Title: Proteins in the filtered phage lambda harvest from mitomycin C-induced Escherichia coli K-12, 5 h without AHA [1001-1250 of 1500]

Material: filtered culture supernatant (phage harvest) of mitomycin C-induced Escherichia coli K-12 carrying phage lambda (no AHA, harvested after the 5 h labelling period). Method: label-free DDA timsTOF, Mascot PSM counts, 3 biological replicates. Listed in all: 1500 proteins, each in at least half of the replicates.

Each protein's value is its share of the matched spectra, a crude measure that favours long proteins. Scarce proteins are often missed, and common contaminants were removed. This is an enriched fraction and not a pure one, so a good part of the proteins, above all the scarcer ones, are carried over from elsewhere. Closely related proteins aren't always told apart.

mnaT (L-amino acid N-acyltransferase MnaT): 140 ppm; uxuB (D-mannonate oxidoreductase): 140 ppm; nagK (N-acetyl-D-glucosamine kinase): 140 ppm; gcvT (Aminomethyltransferase): 140 ppm; bioA (Adenosylmethionine-8-amino-7-oxononanoate aminotransferase): 140 ppm; fdhE (Protein FdhE): 140 ppm; yccJ (Uncharacterized protein YccJ): 140 ppm; C6ZCZ1 (Minor tail protein) from Lambdavirus lambda: 140 ppm; prfA (Peptide chain release factor RF1): 140 ppm; moeB (Molybdopterin-synthase adenylyltransferase): 140 ppm; yfiH (Purine nucleoside phosphorylase YfiH): 140 ppm; ygiW (Protein YgiW): 140 ppm; ydhS (Uncharacterized protein YdhS): 140 ppm, found in 2 of 3.
bcsG (Cellulose biosynthesis protein BcsG): 140 ppm; exbD (Biopolymer transport protein ExbD): 140 ppm; ybjX (Uncharacterized protein YbjX): 140 ppm; ybgC (Acyl-CoA thioester hydrolase YbgC): 140 ppm; csrA (Translational regulator CsrA): 130 ppm; wecB (UDP-N-acetylglucosamine 2-epimerase): 130 ppm; crp (DNA-binding transcriptional dual regulator CRP): 130 ppm; dnaA (Chromosomal replication initiator protein DnaA): 130 ppm; sseB (Protein SseB): 130 ppm; msrC (Free methionine-R-sulfoxide reductase): 130 ppm; rfbD (dTDP-4-dehydrorhamnose reductase): 130 ppm; nusB (Transcription antitermination protein NusB): 130 ppm; hflX (GTPase HflX): 130 ppm.
pyrF (Orotidine 5'-phosphate decarboxylase): 130 ppm; rplQ (Large ribosomal subunit protein bL17): 130 ppm; yhbO (Protein/nucleic acid deglycase 2): 130 ppm; ygaM (Uncharacterized protein YgaM): 130 ppm; yajG (Uncharacterized lipoprotein YajG): 130 ppm; lptE (LPS-assembly lipoprotein LptE): 130 ppm; proXp-y (Multifunctional Ser/Thr-tRNA deacylase ProXp-y): 130 ppm; Q9T0Q7 (Transcription terminator protein NUSA) from Lambdavirus lambda: 130 ppm; rodZ (Cytoskeleton protein RodZ): 130 ppm; ynhG (Probable L,D-transpeptidase YnhG): 130 ppm; aroE (Shikimate dehydrogenase (NADP(+))): 130 ppm; minE (Cell division topological specificity factor): 130 ppm; ppsR (Phosphoenolpyruvate synthase regulatory protein): 130 ppm.
yqjG (Glutathionyl-hydroquinone reductase YqjG): 130 ppm; yggL (Uncharacterized protein YggL): 130 ppm; macA (Macrolide export protein MacA): 120 ppm; clpS (ATP-dependent Clp protease adapter protein ClpS): 120 ppm; iscR (HTH-type transcriptional regulator IscR): 120 ppm; ssb (Single-stranded DNA-binding protein): 120 ppm; yihD (Protein YihD): 120 ppm; yajO (1-deoxyxylulose-5-phosphate synthase YajO): 120 ppm; nagB (Glucosamine-6-phosphate deaminase): 120 ppm; eutL (Bacterial microcompartment shell protein EutL): 120 ppm; eutB (Ethanolamine ammonia-lyase large subunit): 120 ppm; yeaO (Uncharacterized protein YeaO): 120 ppm; Q38J80 (Kdo(2)-lipid A phosphoethanolamine 7''-transferase): 120 ppm.
corA (Magnesium transport protein CorA): 120 ppm; ruvB (Holliday junction branch migration complex subunit RuvB): 120 ppm; glnD (Bifunctional uridylyltransferase/uridylyl-removing enzyme): 120 ppm; C6ZCY5 (Tail completion protein) from Lambdavirus lambda: 120 ppm; pdxK (Pyridoxine/pyridoxal/pyridoxamine kinase): 120 ppm; dusA (tRNA-dihydrouridine(20/20a) synthase): 120 ppm; rbsA (Ribose import ATP-binding protein RbsA): 120 ppm; yciI (Protein YciI): 120 ppm; frdA (Fumarate reductase flavoprotein subunit): 120 ppm; dxr (1-deoxy-D-xylulose 5-phosphate reductoisomerase): 120 ppm; rsmI (Ribosomal RNA small subunit methyltransferase I): 120 ppm; trpR (Trp operon repressor): 120 ppm; pdxA (4-hydroxythreonine-4-phosphate dehydrogenase): 120 ppm.
yigB (5-amino-6-(5-phospho-D-ribitylamino)uracil phosphatase YigB): 120 ppm; cutC (PF03932 family protein CutC): 120 ppm; gutQ (Arabinose 5-phosphate isomerase): 120 ppm; aroH (Phospho-2-dehydro-3-deoxyheptonate aldolase, Trp-sensitive): 110 ppm; tolQ (Tol-Pal system protein TolQ): 110 ppm; ampD (1,6-anhydro-N-acetylmuramyl-L-alanine amidase AmpD): 110 ppm; spy (Periplasmic chaperone Spy): 110 ppm; yjgM (Uncharacterized N-acetyltransferase YjgM): 110 ppm; serB (Phosphoserine phosphatase): 110 ppm; ymfL (Uncharacterized protein YmfL): 110 ppm; hemN (Oxygen-independent coproporphyrinogen III oxidase): 110 ppm; grxC (Glutaredoxin 3): 110 ppm; dnaB (Replicative DNA helicase DnaB): 110 ppm.
rpsJ (Small ribosomal subunit protein uS10): 110 ppm; fliL (Flagellar protein FliL): 110 ppm; fpr (Flavodoxin/ferredoxin--NADP reductase): 110 ppm; argR (Arginine repressor): 110 ppm; zapA (Cell division protein ZapA): 110 ppm; anmK (Anhydro-N-acetylmuramic acid kinase): 110 ppm; rffG (dTDP-glucose 4,6-dehydratase 2): 110 ppm; yfdH (Prophage bactoprenol glucosyl transferase homolog): 110 ppm; syd (Protein Syd): 110 ppm; aphA (Class B acid phosphatase): 110 ppm; mdoB (Phosphoglycerol transferase I): 110 ppm; agaR (Putative aga operon transcriptional repressor): 110 ppm; yibL (Uncharacterized protein YibL): 110 ppm.
gnsA (Protein GnsA): 110 ppm; rplD (Large ribosomal subunit protein uL4): 110 ppm; potA (Spermidine/putrescine import ATP-binding protein PotA): 110 ppm; qmcA (Protein QmcA): 110 ppm; msbA (ATP-dependent lipid A-core flippase): 110 ppm; ftsN (Cell division protein FtsN): 110 ppm; tesB (Acyl-CoA thioesterase 2): 110 ppm; yfcE (Phosphodiesterase YfcE): 110 ppm; recR (Recombination protein RecR): 110 ppm; fis (DNA-binding protein Fis): 110 ppm; accB (Biotin carboxyl carrier protein of acetyl-CoA carboxylase): 110 ppm; qorB (Quinone oxidoreductase 2): 110 ppm; uxaB (Altronate oxidoreductase): 110 ppm.
A0A653FSW4 (Terminase, large subunit) from Lambdavirus lambda: 110 ppm; cbpA (Curved DNA-binding protein): 110 ppm; tsaC (Threonylcarbamoyl-AMP synthase): 100 ppm; slp (Outer membrane protein Slp): 100 ppm; rplO (Large ribosomal subunit protein uL15): 100 ppm; hfq (RNA-binding protein Hfq): 100 ppm; mukE (Chromosome partition protein MukE): 100 ppm; ycbB (Probable L,D-transpeptidase YcbB): 100 ppm; emtA (Endo-type membrane-bound lytic murein transglycosylase A): 100 ppm; ispD (2-C-methyl-D-erythritol 4-phosphate cytidylyltransferase): 100 ppm; copA (Copper-exporting P-type ATPase): 100 ppm; csdE (Sulfur acceptor protein CsdE): 100 ppm; ypfJ (Uncharacterized protein YpfJ): 100 ppm.
mreC (Cell shape-determining protein MreC): 100 ppm; dhaL (PEP-dependent dihydroxyacetone kinase, ADP-binding subunit DhaL): 100 ppm; bfr (Bacterioferritin): 100 ppm; yfeK (Uncharacterized protein YfeK): 100 ppm; tonB (Protein TonB): 100 ppm; yaeR (Uncharacterized protein YaeR): 100 ppm; lpoB (Penicillin-binding protein activator LpoB): 100 ppm; yfhM (Alpha-2-macroglobulin): 100 ppm; exuR (Exu regulon transcriptional regulator): 100 ppm; nudC (NAD-capped RNA hydrolase NudC): 100 ppm; yciO (Uncharacterized protein YciO): 99 ppm; dcd (dCTP deaminase): 99 ppm; oppB (Oligopeptide transport system permease protein OppB): 99 ppm.
mog (Molybdopterin adenylyltransferase): 99 ppm; yqjD (Uncharacterized protein YqjD): 99 ppm; yegP (UPF0339 protein YegP): 99 ppm; pncC (Nicotinamide-nucleotide amidohydrolase PncC): 99 ppm; ispA (Farnesyl diphosphate synthase): 98 ppm; cmoA (Carboxy-S-adenosyl-L-methionine synthase): 98 ppm; sapA (Probable ABC transporter periplasmic-binding protein SapA): 98 ppm; thiL (Thiamine-monophosphate kinase): 97 ppm; trxC (Thioredoxin 2): 97 ppm; minC (Probable septum site-determining protein MinC): 97 ppm; allE ((S)-ureidoglycine aminohydrolase): 96 ppm; yobA (Protein YobA): 96 ppm; yaaA (DNA-binding and peroxide stress resistance protein YaaA): 96 ppm.
glpK (Glycerol kinase): 96 ppm; flgL (Flagellar hook-associated protein 3): 96 ppm; gloB (Hydroxyacylglutathione hydrolase GloB): 96 ppm; phoU (Phosphate-specific transport system accessory protein PhoU): 95 ppm; wecC (UDP-N-acetyl-D-mannosamine dehydrogenase): 95 ppm; fetA (Probable iron export ATP-binding protein FetA): 95 ppm; dsdA (D-serine dehydratase): 94 ppm; ECDH10B_2097 (Mannosyl-3-phosphoglycerate phosphatase): 94 ppm; fimC (Chaperone protein FimC): 94 ppm; ybeY (Endoribonuclease YbeY): 94 ppm; ghxP (Guanine/hypoxanthine permease GhxP): 93 ppm; truB (tRNA pseudouridine synthase B): 93 ppm; sad (Succinate semialdehyde dehydrogenase [NAD(P)+] Sad): 93 ppm.
yccX (Acylphosphatase): 93 ppm; ebgR (HTH-type transcriptional regulator EbgR): 93 ppm; C6ZCW5 (Origin specific replication initiation factor) from Lambdavirus lambda: 93 ppm; fruK (1-phosphofructokinase): 93 ppm; dkgB (Methylglyoxal reductase DkgB): 93 ppm; ycaK (Uncharacterized NAD(P)H oxidoreductase YcaK): 92 ppm; erpA (Iron-sulfur cluster insertion protein ErpA): 92 ppm; fliM (Flagellar motor switch protein FliM): 92 ppm; holC (DNA polymerase III subunit chi): 92 ppm; mntR (Transcriptional regulator MntR): 91 ppm; nuoF (NADH-quinone oxidoreductase subunit F): 91 ppm; bioD1 (ATP-dependent dethiobiotin synthetase BioD 1): 90 ppm; ynjB (Protein YnjB): 90 ppm.
yafV (Omega-amidase YafV): 90 ppm; rluF (Dual-specificity RNA pseudouridine synthase RluF): 90 ppm; lolB (Outer-membrane lipoprotein LolB): 90 ppm; apaH (Bis(5'-nucleosyl)-tetraphosphatase, symmetrical): 89 ppm; hcxA (Hydroxycarboxylate dehydrogenase A): 89 ppm; murI (Glutamate racemase): 89 ppm; yiaJ (DNA-binding transcriptional repressor YiaJ): 88 ppm; gloC (Hydroxyacylglutathione hydrolase GloC): 88 ppm; rraB (Regulator of ribonuclease activity B): 88 ppm; cyoB (Cytochrome bo(3) ubiquinol oxidase subunit 1): 88 ppm; yecD (Isochorismatase family protein YecD): 88 ppm; yqjI (Transcriptional regulator YqjI): 86 ppm; fadL (Long-chain fatty acid transport protein): 85 ppm.
menI (1,4-dihydroxy-2-naphthoyl-CoA hydrolase): 84 ppm; rnt (Ribonuclease T): 84 ppm; mscS (Small-conductance mechanosensitive channel): 84 ppm; mipA (MltA-interacting protein): 83 ppm; mazG (Nucleoside triphosphate pyrophosphohydrolase): 83 ppm; rsd (Regulator of sigma D): 83 ppm; cydD (Glutathione/L-cysteine transport system ATP-binding/permease protein CydD): 83 ppm; yehZ (Glycine betaine-binding protein YehZ): 83 ppm; tabA (Toxin-antitoxin biofilm protein TabA): 82 ppm; uvrC (UvrABC system protein C): 81 ppm; yhbY (RNA-binding protein YhbY): 81 ppm; sbcB (Exodeoxyribonuclease I): 81 ppm; ftsP (Cell division protein FtsP): 81 ppm.
rluC (Ribosomal large subunit pseudouridine synthase C): 80 ppm; sppA (Protease 4): 80 ppm; ptsG (PTS system glucose-specific EIICB component): 80 ppm; mmuM (Homocysteine S-methyltransferase): 79 ppm; yjcO (Sel1-repeat-containing protein YjcO): 79 ppm; wbbI (Beta-1,6-galactofuranosyltransferase WbbI): 79 ppm; wzzE (ECA polysaccharide chain length modulation protein): 79 ppm; btuR (Corrinoid adenosyltransferase): 79 ppm; yghA (Uncharacterized oxidoreductase YghA): 79 ppm, found in 2 of 3; rimL (Ribosomal-protein-serine acetyltransferase): 79 ppm; pxpB (5-oxoprolinase subunit B): 78 ppm; ydcI (Uncharacterized HTH-type transcriptional regulator YdcI): 77 ppm; ygiM (Uncharacterized protein YgiM): 77 ppm.
slyA (Transcriptional regulator SlyA): 77 ppm; yffS (Uncharacterized protein YffS): 76 ppm; pxpC (5-oxoprolinase subunit C): 76 ppm; yjdM (Protein YjdM): 76 ppm; fkpB (FKBP-type 16 kDa peptidyl-prolyl cis-trans isomerase): 76 ppm; yibF (Uncharacterized GST-like protein YibF): 76 ppm; srkA (Stress response kinase A): 75 ppm; udk (Uridine kinase): 75 ppm, found in 2 of 3; tfaQ (Prophage tail fiber assembly protein homolog TfaQ): 75 ppm; aroP (Aromatic amino acid transport protein AroP): 75 ppm; cutA (Divalent-cation tolerance protein CutA): 75 ppm; ygiB (UPF0441 protein YgiB): 75 ppm; ydjF (Uncharacterized HTH-type transcriptional regulator YdjF): 75 ppm.
fabY (Probable acyltransferase FabY): 74 ppm; relA (GTP pyrophosphokinase): 74 ppm; uvrY (Response regulator UvrY): 74 ppm; yecM (Protein YecM): 72 ppm; nlpD (Murein hydrolase activator NlpD): 72 ppm; ugpQ (Glycerophosphodiester phosphodiesterase, cytoplasmic): 72 ppm; aspA (Aspartate ammonia-lyase): 72 ppm; yafJ (Putative glutamine amidotransferase YafJ): 72 ppm; tesA (Thioesterase 1/protease 1/lysophospholipase L1): 72 ppm; yqiA (Esterase YqiA): 71 ppm; yqfB (N(4)-acetylcytidine amidohydrolase): 71 ppm; fimA (Type-1 fimbrial protein, A chain): 71 ppm; pth (Peptidyl-tRNA hydrolase): 71 ppm.
nagC (DNA-binding transcriptional dual regulator NagC): 71 ppm; garR (2-hydroxy-3-oxopropionate reductase): 71 ppm; alr (Alanine racemase, biosynthetic): 70 ppm; fumC (Fumarate hydratase class II): 70 ppm; yehS (Uncharacterized protein YehS): 69 ppm; otsA (Trehalose-6-phosphate synthase): 69 ppm; lipB (Octanoyltransferase): 68 ppm; ahr (Aldehyde reductase Ahr): 68 ppm; creA (Protein CreA): 68 ppm; ansB (L-asparaginase 2): 68 ppm; alaC (Glutamate-pyruvate aminotransferase AlaC): 68 ppm; yggU (UPF0235 protein YggU): 68 ppm; cydB (Cytochrome bd-I ubiquinol oxidase subunit 2): 67 ppm.
appA (Phytase AppA): 67 ppm; ibpA (Small heat shock protein IbpA): 67 ppm; evgA (DNA-binding transcriptional activator EvgA): 67 ppm.